**Polar metabolites in the liver of obese ob/ob mice expressing a GFP control**

Livers were freeze-clamped from male leptin-deficient ob/ob mice on a C57BL/6J background. These mice are a standard genetic model of obesity and fatty liver. The mice ectopically expressed green fluorescent protein, which serves as the control for mice expressing the alternative oxidase of the sea squirt Ciona intestinalis. That enzyme passes electrons from reduced coenzyme Q directly to oxygen, which relieves reverse electron transport through complex I. Water-soluble metabolites were extracted in methanol and acetonitrile and measured by hydrophilic interaction chromatography with negative-mode mass spectrometry.

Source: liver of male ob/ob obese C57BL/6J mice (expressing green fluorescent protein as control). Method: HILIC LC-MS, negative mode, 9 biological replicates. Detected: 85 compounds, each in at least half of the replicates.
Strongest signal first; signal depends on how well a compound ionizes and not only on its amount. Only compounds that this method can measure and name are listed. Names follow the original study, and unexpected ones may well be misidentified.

Molecule,Detected in
Lactic acid,9/9
Taurine,9/9
Succinic acid,9/9
Malic acid,9/9
Glucose,9/9
Glutamic acid,9/9
Glutamine,9/9
Glyceric acid,9/9
Alanine,9/9
3-Hydroxybutyric acid,9/9
Dihydroorotic acid,9/9
Allantoin,9/9
AMP,9/9
Xanthine,9/9
Uridine,9/9
Leucine,9/9
Valine,9/9
Inosine,9/9
Isoleucine,9/9
Uracil,9/9
N-Acetylglutamic acid,9/9
UMP,9/9
Glucuronic acid,9/9
trans-Aconitic acid,9/9
Urocanic acid,9/9
Glucose 1-phosphate,9/9
Pantothenic acid,9/9
Nicotinamide,9/9
Ribulose 5-phosphate,9/9
Glycerol 3-phosphate,9/9
GABA,9/9
Phenylalanine,9/9
Sorbitol,9/9
2-Oxoglutaric acid,9/9
Glutathione,5/9
Serine,9/9
Aspartic acid,9/9
NAD+,9/9
Glucose 6-phosphate,9/9
Pyruvic acid,9/9
Fructose 6-phosphate,9/9
3-Aminoisobutyric acid,9/9
Threonine,9/9
Trehalose,9/9
Proline,9/9
3-(2-Hydroxyphenyl)propanoic acid,9/9
Creatine,9/9
GMP,9/9
Phosphoethanolamine,9/9
Caproic acid,9/9
Hypoxanthine,9/9
2-Aminoadipic acid,9/9
UDP-Glucose,9/9
Sedoheptulose,8/9
Tryptophan,9/9
Guanosine,9/9
Hydroxyphenyllactic acid,9/9
Hypotaurine,6/9
UDP-N-acetylglucosamine,9/9
Xanthosine,5/9
Nicotinic acid,7/9
CMP,9/9
Adenine,9/9
N-Acetylglycine,9/9
ADP,9/9
IMP,9/9
Ophthalmic acid,9/9
Glucaric acid,9/9
4-Guanidinobutanoic acid,9/9
Pyrrole-2-carboxylic acid,6/9
2-Methylcitric acid,9/9
Citrulline,9/9
Citric acid,9/9
Creatine phosphate,9/9
CDP-ethanolamine,9/9
2'-Deoxyuridine,9/9
CAR 2:0,6/9
Creatinine,9/9
Adenosine,8/9
Carnitine,5/9
NADH,7/9
UDP-glucuronic acid,8/9
Phosphoenolpyruvic acid,8/9
Guanidoacetic acid,9/9
Geranyl pyrophosphate,9/9

Lactate, taurine and the citric acid cycle intermediates succinate and malate give the strongest signals, followed by glucose, glutamate and glutamine, as expected for liver tissue. Negative-mode detection favours carboxylic acids and phosphorylated compounds, so the ranking reflects signal strength and not true amounts.